EOG090X03U0 (T-complex protein 1 subunit eta) in Daphnia magna [A0A164VFC7]

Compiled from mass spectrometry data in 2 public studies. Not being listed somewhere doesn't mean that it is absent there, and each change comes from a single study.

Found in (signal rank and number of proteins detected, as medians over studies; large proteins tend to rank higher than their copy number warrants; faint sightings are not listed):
- whole organism	#270 of 2300 (1 study)
- gut	#650 of 5000 (1 study)
- whole body	#620 of 4400 (1 study)